# fusA, Elongation factor G in Bacteroides thetaiotaomicron

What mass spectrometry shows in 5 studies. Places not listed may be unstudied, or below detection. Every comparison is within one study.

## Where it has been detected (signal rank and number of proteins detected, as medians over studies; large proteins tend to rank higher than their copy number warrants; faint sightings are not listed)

• cultured cells (Bacteroides thetaiotaomicron with Agathobacter rectalis) — rank 29 of 2000 (1 study)
• cultured cells — rank 48 of 1900 (4 studies, 25 to 62)

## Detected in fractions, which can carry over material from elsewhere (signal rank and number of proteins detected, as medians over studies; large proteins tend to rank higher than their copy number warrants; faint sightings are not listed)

• cultured cells, membranes — rank 120 of 3200 (1 study)

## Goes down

• Bacteroides thetaiotaomicron VPI-5482 cultures in minimal medium | egg-white protein vs glucose as sole carbon source | 1.7-fold (n=3)
• Bacteroides thetaiotaomicron VPI-5482 cultures in minimal medium | mucin vs glucose as sole carbon source | 1.7-fold (n=3)